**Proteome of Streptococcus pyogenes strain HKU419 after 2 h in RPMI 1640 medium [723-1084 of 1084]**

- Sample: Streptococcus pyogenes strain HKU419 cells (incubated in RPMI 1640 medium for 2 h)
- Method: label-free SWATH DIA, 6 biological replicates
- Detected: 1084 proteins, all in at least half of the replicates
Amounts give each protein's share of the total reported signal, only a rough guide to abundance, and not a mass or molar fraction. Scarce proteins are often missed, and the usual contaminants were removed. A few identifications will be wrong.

- WP_010922151.1, leucine-rich repeat protein; 40 ppm
- WP_002994966.1, thymidine kinase; 39 ppm
- WP_010922232.1, fibronectin/fibrinogen-binding protein; 39 ppm
- WP_010922027.1, DUF4430 domain-containing protein; 39 ppm
- WP_011285461.1, C69 family dipeptidase; 39 ppm
- WP_010922715.1, M protein trans-acting positive regulator; 39 ppm
- WP_002985748.1, rRNA maturation RNase YbeY; 39 ppm
- WP_002988657.1, hypothetical protein; 39 ppm
- WP_002989989.1, esterase family protein; 38 ppm
- WP_002990110.1, single-stranded-DNA-specific exonuclease RecJ; 38 ppm
- WP_010922405.1, LytR family transcriptional regulator; 38 ppm
- WP_002985951.1, DUF177 domain-containing protein; 38 ppm
- WP_010921898.1, nucleotidyltransferase; 37 ppm
- WP_011285631.1, helix-turn-helix transcriptional regulator; 36 ppm
- WP_002988708.1, hypothetical protein; 36 ppm
- WP_010922679.1, NAD(P)H-dependent oxidoreductase; 35 ppm
- WP_002985686.1, lactoylglutathione lyase; 35 ppm
- WP_010921933.1, 16S rRNA (cytidine(1402)-2'-O)-methyltransferase; 35 ppm
- WP_011285504.1, acyl-[acyl-carrier-protein] thioesterase; 35 ppm
- WP_002985780.1, metal ABC transporter ATP-binding protein; 35 ppm
- WP_002984844.1, PTS mannose/fructose/sorbose/N-acetylgalactosamine transporter subunit IIC; 34 ppm
- WP_002985094.1, RluA family pseudouridine synthase; 34 ppm
- WP_010922260.1, response regulator transcription factor; 34 ppm
- WP_010922413.1, DNA polymerase III subunit gamma/tau; 34 ppm
- WP_020750203.1, transporter substrate-binding domain-containing protein; 33 ppm
- WP_002983486.1, YlxR family protein; 33 ppm
- WP_002988493.1, hypothetical protein; 33 ppm
- WP_010922751.1, membrane protein; 32 ppm
- WP_010922741.1, formimidoylglutamase; 32 ppm
- WP_011285397.1, DEAD/DEAH box helicase; 32 ppm
- WP_002985996.1, YqeG family HAD IIIA-type phosphatase; 32 ppm
- WP_010922345.1, LLM class flavin-dependent oxidoreductase; 32 ppm
- WP_009880881.1, histidine phosphatase family protein; 32 ppm
- WP_002984663.1, threonylcarbamoyl-AMP synthase; 32 ppm
- WP_010922108.1, streptolysin S biosynthesis dehydrogenase SagB; 31 ppm
- WP_002985953.1, zinc metalloprotease HtpX; 31 ppm
- WP_010922620.1, holo-ACP synthase; 31 ppm
- WP_010921904.1, 16S rRNA (guanine(527)-N(7))-methyltransferase RsmG; 31 ppm
- WP_002985169.1, glycosyltransferase family 2 protein; 31 ppm
- WP_011285597.1, DEAD/DEAH box helicase; 31 ppm
- WP_011285584.1, helix-turn-helix transcriptional regulator; 31 ppm
- WP_002987920.1, peroxide-responsive transcriptional repressor PerR; 31 ppm
- WP_002985641.1, MBL fold metallo-hydrolase; 31 ppm
- WP_010922389.1, alpha-glycosidase; 31 ppm
- WP_011284617.1, HAD family hydrolase; 31 ppm
- WP_010922140.1, YlbF/YmcA family competence regulator; 31 ppm
- WP_011285480.1, cysteine desulfurase; 30 ppm
- WP_010922309.1, VOC family protein; 30 ppm
- WP_002989831.1, cysteine desulfurase; 30 ppm
- WP_002983741.1, cupin domain-containing protein; 30 ppm
- WP_010922154.1, tRNA (guanosine(37)-N1)-methyltransferase TrmD; 30 ppm
- WP_002989302.1, CBS domain-containing protein; 30 ppm
- WP_002987954.1, metal ABC transporter substrate-binding lipoprotein/laminin-binding adhesin Lmb; 29 ppm
- WP_002984893.1, SDR family oxidoreductase; 29 ppm
- WP_002990394.1, transporter substrate-binding domain-containing protein; 29 ppm
- WP_002984641.1, sortase; 29 ppm
- WP_002989522.1, rRNA pseudouridine synthase; 29 ppm
- WP_011285477.1, DNA primase; 29 ppm
- WP_010922118.1, F0F1 ATP synthase subunit delta; 29 ppm
- WP_010922721.1, streptodornase B; 29 ppm
- WP_002986111.1, dUTP diphosphatase; 29 ppm
- WP_010921781.1, membrane protein; 29 ppm
- WP_010922414.1, GAF domain-containing protein; 28 ppm
- WP_010922139.1, chorismate synthase; 28 ppm
- WP_002984698.1, CYTH domain-containing protein; 28 ppm
- WP_010922298.1, ABC transporter permease/substrate-binding protein; 28 ppm
- WP_010921791.1, metal ABC transporter ATP-binding protein; 28 ppm
- WP_002994187.1, glycosyltransferase family 4 protein; 28 ppm
- WP_010921817.1, hypothetical protein; 28 ppm
- WP_011285363.1, V-type ATP synthase subunit I; 28 ppm
- WP_006269672.1, ABC transporter ATP-binding protein; 27 ppm
- WP_010922530.1, alpha-mannosidase; 27 ppm
- WP_002986367.1, PTS sugar transporter subunit IIB; 27 ppm
- WP_011284536.1, arsenate reductase family protein; 27 ppm
- WP_010921975.1, DNA-formamidopyrimidine glycosylase; 27 ppm
- WP_011285450.1, U32 family peptidase; 27 ppm
- WP_010922438.1, tRNA1(Val) (adenine(37)-N6)-methyltransferase; 26 ppm
- WP_011285473.1, ABC transporter ATP-binding protein; 26 ppm
- WP_010922510.1, type I-C CRISPR-associated protein Cas7/Csd2; 26 ppm
- WP_002991432.1, CDP-diacylglycerol--glycerol-3-phosphate 3-phosphatidyltransferase; 26 ppm
- WP_010922558.1, glutamate 5-kinase; 26 ppm
- WP_002984547.1, lipoate--protein ligase family protein; 26 ppm
- WP_010921977.1, DUF853 domain-containing protein; 26 ppm
- WP_000655431.1, AbrB/MazE/SpoVT family DNA-binding domain-containing protein; 26 ppm
- WP_002987925.1, ParB-like nuclease domain-containing protein; 26 ppm
- WP_015055916.1, HAMP domain-containing histidine kinase; 26 ppm
- WP_010922651.1, alpha/beta hydrolase; 26 ppm
- WP_002985142.1, class I SAM-dependent rRNA methyltransferase; 26 ppm
- WP_010922169.1, type 2 isopentenyl-diphosphate Delta-isomerase; 25 ppm
- WP_002983657.1, 16S rRNA (cytosine(967)-C(5))-methyltransferase RsmB; 25 ppm
- WP_002985941.1, transcriptional repressor NrdR; 25 ppm
- WP_010922482.1, DUF2140 family protein; 25 ppm
- WP_031499440.1, ribosome maturation factor RimP; 25 ppm
- WP_010921867.1, carbonic anhydrase; 25 ppm
- WP_002982063.1, energy-coupling factor transporter ATPase; 24 ppm
- WP_010921902.1, serine/threonine transporter SstT; 24 ppm
- WP_010922385.1, maltodextrose utilization protein MalA; 24 ppm
- WP_002989211.1, O-methyltransferase; 24 ppm
- WP_010922050.1, MBL fold metallo-hydrolase; 23 ppm
- WP_002984994.1, peptide deformylase; 23 ppm
- WP_002985838.1, DNA replication initiation control protein YabA; 23 ppm
- WP_010922441.1, UDP-N-acetylmuramoyl-tripeptide--D-alanyl-D-alanine ligase; 23 ppm
- WP_002989485.1, ABC transporter ATP-binding protein; 23 ppm
- WP_010921963.1, S1 RNA-binding domain-containing protein; 23 ppm
- WP_002989371.1, TetR/AcrR family transcriptional regulator; 23 ppm
- WP_010922292.1, hypothetical protein; 23 ppm
- WP_010922494.1, cell division protein FtsQ/DivIB; 23 ppm
- WP_011285488.1, orotidine-5'-phosphate decarboxylase; 23 ppm
- WP_002989626.1, alkylphosphonate utilization protein; 22 ppm
- WP_002985067.1, hypothetical protein; 22 ppm
- srtF, Lantibiotic transport ATP-binding protein SrtF; 22 ppm
- WP_009880751.1, tRNA (adenosine(37)-N6)-threonylcarbamoyltransferase complex ATPase subunit type 1 TsaE; 22 ppm
- WP_010921917.1, site-specific tyrosine recombinase XerD; 22 ppm
- WP_010922498.1, DUF1027 domain-containing protein; 22 ppm
- WP_010922233.1, peptide ABC transporter substrate-binding protein; 22 ppm
- WP_010921915.1, nucleoside-triphosphate diphosphatase; 22 ppm
- WP_002990714.1, DUF969 domain-containing protein; 21 ppm
- WP_002992274.1, NupC/NupG family nucleoside CNT transporter; 21 ppm
- WP_010922781.1, CoA pyrophosphatase; 21 ppm
- WP_002989360.1, helicase; 21 ppm
- WP_010922170.1, hydroxymethylglutaryl-CoA reductase, degradative; 21 ppm
- WP_010922266.1, excinuclease ABC subunit UvrC; 21 ppm
- WP_002983488.1, YlxQ-related RNA-binding protein; 21 ppm
- WP_002985439.1, pyridoxal phosphate-dependent aminotransferase; 21 ppm
- WP_002988284.1, hypothetical protein; 20 ppm
- WP_002988771.1, hypothetical protein; 20 ppm
- WP_002988718.1, DUF2815 family protein; 20 ppm
- WP_010922724.1, glycyl radical protein; 20 ppm
- WP_010922579.1, CopY/TcrY family copper transport repressor; 20 ppm
- WP_002988336.1, hypothetical protein; 20 ppm
- WP_010922289.1, NADP-dependent malic enzyme; 20 ppm
- WP_002982606.1, phosphatidate cytidylyltransferase; 20 ppm
- WP_002990002.1, AI-2E family transporter; 20 ppm
- WP_010921919.1, rRNA pseudouridine synthase; 19 ppm
- WP_002991426.1, energy-coupling factor transporter transmembrane protein EcfT; 19 ppm
- WP_002985428.1, DNA-binding protein WhiA; 19 ppm
- WP_011285697.1, PTS beta-glucoside transporter subunit IIBCA; 19 ppm
- WP_003059481.1, ABC transporter ATP-binding protein; 18 ppm
- WP_010921879.1, MurR/RpiR family transcriptional regulator; 18 ppm
- WP_010922483.1, SGNH/GDSL hydrolase family protein; 18 ppm
- WP_002984591.1, putative DNA-binding protein; 18 ppm
- WP_010921807.1, deoxynucleoside kinase; 17 ppm
- WP_002990451.1, DUF1694 domain-containing protein; 17 ppm
- WP_010922737.1, formate--tetrahydrofolate ligase; 17 ppm
- WP_002984924.1, LysR family transcriptional regulator; 17 ppm
- WP_010922103.1, hydrolase; 17 ppm
- WP_002991277.1, DeoR/GlpR transcriptional regulator; 17 ppm
- WP_010922435.1, DNA polymerase III subunit delta; 17 ppm
- WP_011285662.1, ABC transporter permease; 17 ppm
- WP_010922567.1, Na/Pi cotransporter family protein; 17 ppm
- WP_010922244.1, TIGR00159 family protein; 17 ppm
- WP_010921822.1, V-type ATP synthase subunit C; 17 ppm
- WP_010922488.1, amino acid ABC transporter ATP-binding protein; 17 ppm
- WP_010922278.1, D-alanyl-D-alanine carboxypeptidase; 17 ppm
- WP_010922049.1, ABC transporter permease; 17 ppm
- WP_010922126.1, ATP-dependent nuclease subunit B; 16 ppm
- WP_002994177.1, glycosyltransferase family 2 protein; 16 ppm
- WP_002990670.1, ribonuclease III; 16 ppm
- WP_010922363.1, DUF2130 domain-containing protein; 16 ppm
- WP_010922155.1, NAD(P)/FAD-dependent oxidoreductase; 16 ppm
- WP_002986431.1, V-type ATP synthase subunit E; 16 ppm
- WP_002989829.1, cysteine desulfurase; 16 ppm
- WP_002988504.1, LacI family transcriptional regulator; 16 ppm
- WP_002993834.1, V-type ATP synthase subunit K; 16 ppm
- WP_002992262.1, helix-turn-helix transcriptional regulator; 16 ppm
- WP_010922518.1, class I SAM-dependent methyltransferase; 16 ppm
- WP_011285474.1, neutral zinc metallopeptidase; 15 ppm
- WP_010922636.1, ATP-dependent RecD-like DNA helicase; 15 ppm
- WP_002988634.1, DUF956 family protein; 15 ppm
- WP_019418744.1, hypothetical protein; 15 ppm
- WP_015055883.1, phosphoribosylformylglycinamidine synthase; 15 ppm
- WP_010922354.1, HAMP domain-containing histidine kinase; 15 ppm
- WP_002985048.1, PTS transporter subunit IIC; 15 ppm
- WP_010921921.1, methyltransferase domain-containing protein; 15 ppm
- WP_002983746.1, 3-deoxy-7-phosphoheptulonate synthase; 15 ppm
- WP_002982312.1, CtsR family transcriptional regulator; 15 ppm
- WP_002987910.1, L-ribulose-5-phosphate 4-epimerase; 15 ppm
- WP_010922708.1, ABC transporter ATP-binding protein; 15 ppm
- WP_010922668.1, hypothetical protein; 15 ppm
- WP_011285556.1, hypothetical protein; 14 ppm
- WP_010921802.1, class I SAM-dependent methyltransferase; 14 ppm
- WP_002985847.1, DUF2129 domain-containing protein; 14 ppm
- WP_010922187.1, rhodanese-related sulfurtransferase; 14 ppm
- WP_010922301.1, FAD:protein FMN transferase; 14 ppm
- WP_010921964.1, peptide-methionine (S)-S-oxide reductase MsrA; 13 ppm
- WP_010922360.1, 23S rRNA methyltransferase; 13 ppm
- WP_010922123.1, ABC transporter permease; 13 ppm
- WP_002982011.1, YitT family protein; 13 ppm
- WP_002984805.1, HAMP domain-containing histidine kinase; 13 ppm
- WP_002992823.1, trehalose operon repressor; 13 ppm
- WP_002990984.1, RNA methyltransferase; 13 ppm
- WP_001038795.1, 23S rRNA (adenine(2058)-N(6))-methyltransferase Erm(B); 13 ppm
- WP_010922383.1, sugar ABC transporter permease; 13 ppm
- WP_003056952.1, TlyA family rRNA (cytidine-2'-O)-methyltransferase; 13 ppm
- WP_002987909.1, L-ribulose-5-phosphate 3-epimerase; 13 ppm
- WP_002984598.1, tyrosine recombinase XerS; 13 ppm
- WP_002986679.1, Holliday junction branch migration DNA helicase RuvB; 12 ppm
- WP_002988305.1, hypothetical protein; 12 ppm
- WP_010922338.1, ABC-F family ATP-binding cassette domain-containing protein; 12 ppm
- WP_011285734.1, DUF3013 family protein; 12 ppm
- WP_010922046.1, HAD family phosphatase; 12 ppm
- WP_010921882.1, thiamine diphosphokinase; 12 ppm
- WP_011285493.1, FAD-binding oxidoreductase; 12 ppm
- WP_010922697.1, 16S rRNA (uracil(1498)-N(3))-methyltransferase; 12 ppm
- WP_015055942.1, extracellular solute-binding protein; 12 ppm
- WP_010922507.1, response regulator; 12 ppm
- WP_010921916.1, metallophosphoesterase; 12 ppm
- WP_010922165.1, HAMP domain-containing histidine kinase; 12 ppm
- WP_002990577.1, prolipoprotein diacylglyceryl transferase; 12 ppm
- folB, Dihydroneopterin aldolase; 12 ppm
- WP_002988317.1, phage repressor protein/antirepressor Ant; 12 ppm
- WP_002985505.1, DUF1934 domain-containing protein; 12 ppm
- WP_002989760.1, DNA-binding protein; 11 ppm
- WP_002990953.1, HlyC/CorC family transporter; 11 ppm
- WP_010921956.1, hypothetical protein; 11 ppm
- WP_010922016.1, PTS beta-glucoside transporter subunit IIBCA; 11 ppm
- WP_002986450.1, transcriptional regulator; 11 ppm
- WP_002983360.1, PTS mannose/fructose/sorbose transporter subunit IIC; 11 ppm
- WP_010922656.1, restriction endonuclease subunit S; 11 ppm
- WP_002993300.1, helix-turn-helix transcriptional regulator; 11 ppm
- M28_Spy0301, Putative tRNA (cytidine(34)-2'-O)-methyltransferase; 11 ppm
- WP_002982833.1, mechanosensitive ion channel family protein; 11 ppm
- WP_010921951.1, 3-oxoacyl-ACP reductase; 11 ppm
- WP_010921774.1, phosphoribosylformylglycinamidine cyclo-ligase; 11 ppm
- WP_002983735.1, shikimate dehydrogenase; 11 ppm
- WP_010922172.1, thymidylate synthase; 11 ppm
- WP_010922531.1, sensor histidine kinase; 11 ppm
- WP_002988136.1, bifunctional hydroxymethylpyrimidine kinase/phosphomethylpyrimidine kinase; 10 ppm
- WP_019418832.1, tetracycline resistance ribosomal protection protein Tet(M); 10 ppm
- WP_011285511.1, sensor histidine kinase; 10 ppm
- WP_010922328.1, citrate lyase acyl carrier protein; 10 ppm
- WP_002989220.1, helix-turn-helix transcriptional regulator; 10 ppm
- WP_002984743.1, ABC transporter permease; 9.9 ppm
- WP_002985894.1, segregation/condensation protein B; 9.8 ppm
- WP_009880895.1, NAD(P)/FAD-dependent oxidoreductase; 9.8 ppm
- WP_002988079.1, DNA-damage-inducible protein J; 9.8 ppm
- WP_002994668.1, low molecular weight phosphotyrosine protein phosphatase; 9.7 ppm
- WP_002983443.1, hypothetical protein; 9.7 ppm
- WP_002986100.1, response regulator transcription factor; 9.6 ppm
- WP_002986440.1, hypothetical protein; 9.6 ppm
- WP_002984985.1, response regulator transcription factor; 9.6 ppm
- WP_015055950.1, FtsX-like permease family protein; 9.5 ppm
- WP_002987923.1, phosphoadenosine phosphosulfate reductase; 9.2 ppm
- WP_002983693.1, DUF402 domain-containing protein; 9.1 ppm
- WP_010922167.1, diphosphomevalonate decarboxylase; 9.1 ppm
- WP_002992103.1, PTS sugar transporter subunit IIB; 9.1 ppm
- WP_010922012.1, Cof-type HAD-IIB family hydrolase; 8.8 ppm
- WP_010922665.1, type II toxin-antitoxin system RelE/ParE family toxin; 8.6 ppm
- WP_010922247.1, oxygen-independent coproporphyrinogen III oxidase; 8.5 ppm
- WP_010921890.1, D-alanyl-D-alanine carboxypeptidase; 8.2 ppm
- WP_010922609.1, ATP-dependent DNA helicase RecG; 8.2 ppm
- WP_011285633.1, LPXTG cell wall anchor domain-containing protein; 8.2 ppm
- WP_049525050.1, cadmium-translocating P-type ATPase; 8.1 ppm
- WP_002990245.1, uracil permease; 8.1 ppm
- WP_049524736.1, tRNA lysidine(34) synthetase TilS; 8 ppm
- WP_002988132.1, tRNA pseudouridine(38-40) synthase TruA; 8 ppm
- WP_002985324.1; 7.8 ppm
- WP_002983939.1, recombination protein RecR; 7.8 ppm
- WP_002986018.1, SUF system NifU family Fe-S cluster assembly protein; 7.7 ppm
- WP_010922339.1, pyridoxamine kinase; 7.7 ppm
- WP_010922051.1, bifunctional DnaQ family exonuclease/ATP-dependent helicase; 7.6 ppm
- WP_010922192.1, DnaD domain-containing protein; 7.5 ppm
- WP_002991158.1, ribonuclease M5; 7.4 ppm
- WP_010922305.1, nucleoid-associated protein; 7.3 ppm
- WP_010921924.1, DUF1803 domain-containing protein; 7.3 ppm
- WP_002983707.1, GntR family transcriptional regulator; 7.3 ppm
- WP_010922150.1, glycerophosphodiester phosphodiesterase; 7.2 ppm
- WP_010921923.1, pyruvate formate lyase-activating protein; 7.2 ppm
- WP_002982219.1, anaerobic ribonucleoside-triphosphate reductase activating protein; 7.1 ppm
- WP_010922133.1, glycosyltransferase; 7 ppm
- WP_010922701.1, aminodeoxychorismate/anthranilate synthase component II; 6.9 ppm
- WP_010921775.1, phosphoribosylglycinamide formyltransferase; 6.9 ppm
- WP_002994152.1, SsrA-binding protein SmpB; 6.8 ppm
- WP_002988359.1, hypothetical protein; 6.8 ppm
- WP_010922166.1, mevalonate kinase; 6.6 ppm
- WP_010922361.1, inositol monophosphatase family protein; 6.6 ppm
- WP_002992035.1, ribonuclease P protein component; 6.4 ppm
- WP_010922162.1, CCA tRNA nucleotidyltransferase; 6.4 ppm
- WP_010922690.1, streptokinase; 6.4 ppm
- WP_002983750.1, DUF1912 family protein; 6.3 ppm
- WP_002990114.1, cystathionine beta-lyase; 6.3 ppm
- WP_011285646.1, type I-C CRISPR-associated protein Cas8c/Csd1; 6.2 ppm
- WP_049525000.1, recombinase family protein; 6.2 ppm
- WP_002988807.1, streptodornase Sda1; 6.2 ppm
- WP_002989835.1, gamma-glutamyl-gamma-aminobutyrate hydrolase family protein; 6.1 ppm
- WP_010921773.1, amidophosphoribosyltransferase; 6.1 ppm
- WP_010921771.1, phosphoribosylaminoimidazolesuccinocarboxamide synthase; 6.1 ppm
- WP_002984942.1, hypothetical protein; 6.1 ppm
- WP_011285644.1, sensor histidine kinase; 6.1 ppm
- WP_002988478.1, streptococcal pyrogenic exotoxin SpeC; 6.1 ppm
- WP_000812013.1, ABC transporter ATP-binding protein; 6 ppm
- WP_010922577.1, heavy-metal-associated domain-containing protein; 5.9 ppm
- WP_010921897.1, class I SAM-dependent methyltransferase; 5.9 ppm
- WP_049524926.1, LytR family transcriptional regulator; 5.9 ppm
- WP_010922726.1, glycyl-radical enzyme activating protein; 5.8 ppm
- WP_002992869.1, carboxylating nicotinate-nucleotide diphosphorylase; 5.6 ppm
- WP_011285575.1, single-stranded DNA-binding protein; 5.6 ppm
- WP_002988715.1, hypothetical protein; 5.3 ppm
- WP_010922586.1, Cof-type HAD-IIB family hydrolase; 5.3 ppm
- WP_002990274.1, DUF2142 domain-containing protein; 5.1 ppm
- WP_010922190.1, tRNA (adenosine(37)-N6)-dimethylallyltransferase MiaA; 5 ppm
- WP_146708028.1, lysis inhibitor protein; 5 ppm
- WP_010922527.1, glycoside hydrolase family 1 protein; 5 ppm
- WP_010922025.1, glycosyl hydrolase 25 family protein; 4.9 ppm
- WP_010922040.1, glycoside hydrolase family 88 protein; 4.8 ppm
- WP_010922748.1, peroxide stress protein YaaA; 4.8 ppm
- WP_002984115.1, PaaI family thioesterase; 4.8 ppm
- WP_010922635.1, ribonuclease HIII; 4.7 ppm
- WP_011285767.1, insulinase family protein; 4.5 ppm
- WP_002988797.1, hypothetical protein; 4.5 ppm
- WP_010921976.1, dephospho-CoA kinase; 4.4 ppm
- WP_002989673.1, aromatic acid exporter family protein; 4.2 ppm
- WP_002988900.1, phospho-N-acetylmuramoyl-pentapeptide-transferase; 4.2 ppm
- WP_010922256.1, YeiH family putative sulfate export transporter; 4.2 ppm
- WP_002983387.1, tRNA (guanosine(46)-N7)-methyltransferase TrmB; 4.2 ppm
- WP_003056941.1, polyprenyl synthetase family protein; 4 ppm
- WP_011285759.1, GNAT family N-acetyltransferase; 3.9 ppm
- WP_002988861.1, isoprenylcysteine carboxyl methyltransferase; 3.9 ppm
- WP_002984588.1, GntR family transcriptional regulator; 3.9 ppm
- WP_032459868.1, helicase-exonuclease AddAB subunit AddA; 3.8 ppm
- WP_010922408.1, YihY/virulence factor BrkB family protein; 3.8 ppm
- WP_010921886.1, DUF2207 domain-containing protein; 3.7 ppm
- WP_010922717.1, HAMP domain-containing histidine kinase; 3.7 ppm
- WP_002992788.1, 23S rRNA (adenine(2503)-C(2))-methyltransferase RlmN; 3.7 ppm
- WP_002991019.1, replication initiation and membrane attachment protein; 3.6 ppm
- WP_002987917.1, CoA-binding protein; 3.6 ppm
- WP_010922397.1, glycoside hydrolase family 1 protein; 3.5 ppm
- WP_010922177.1, arsenate reductase (glutaredoxin); 3.4 ppm
- WP_002988768.1, DUF4355 domain-containing protein; 3.3 ppm
- WP_010922366.1, ABC transporter ATP-binding protein; 3.2 ppm
- WP_010922700.1, aminodeoxychorismate synthase component I; 3 ppm
- WP_010922332.1, oxaloacetate decarboxylase subunit alpha; 2.9 ppm
- WP_003050130.1, F0F1 ATP synthase subunit A; 2.9 ppm
- WP_010922181.1, amidase; 2.8 ppm
- WP_010922659.1, FtsX-like permease family protein; 2.8 ppm
- WP_019418741.1, DnaD domain protein; 2.7 ppm
- WP_010921996.1, glycosyltransferase; 2.5 ppm
- WP_002983743.1, cupin domain-containing protein; 2.4 ppm
- WP_011285623.1, hypothetical protein; 2.4 ppm
- WP_002983840.1, DUF910 family protein; 2.4 ppm
- WP_002985912.1, HD domain-containing protein; 2.4 ppm
- WP_010922735.1, glutamate formimidoyltransferase; 2.3 ppm
- WP_010921766.1, serine hydrolase; 2.3 ppm
- WP_002984095.1, GNAT family N-acetyltransferase; 2.2 ppm
- WP_002984988.1, GTP pyrophosphokinase family protein; 2.1 ppm
- WP_002985626.1, methionine adenosyltransferase; 2.1 ppm
- WP_010922709.1, pneumococcal-type histidine triad protein; 2.1 ppm
- WP_010922783.1, DUF4097 domain-containing protein; 2 ppm
- WP_010922291.1, ClC family H(+)/Cl(-) exchange transporter; 1.8 ppm
- WP_002988309.1, hypothetical protein; 1.8 ppm
- WP_010922646.1, GntR family transcriptional regulator; 1.7 ppm
- WP_010922630.1, A/G-specific adenine glycosylase; 1.7 ppm
- WP_002988361.1, DNA recombination protein RecT; 1.6 ppm
- WP_010922349.1, ABC transporter permease; 1.5 ppm
- WP_011285654.1, hyaluronidase; 1.5 ppm
- WP_010922617.1, DUF1533 domain-containing protein; 1.5 ppm
- WP_002991275.1, sugar-binding transcriptional regulator; 1.3 ppm
- WP_015055912.1, D-alanyl-D-alanine carboxypeptidase; 1.2 ppm
- WP_002982695.1, helix-turn-helix transcriptional regulator; 1.1 ppm
- WP_002984660.1, GNAT family N-acetyltransferase; 1 ppm
- WP_002991882.1, S1 RNA-binding domain-containing protein; 0.96 ppm
- WP_010922401.1, MFS transporter; 0.86 ppm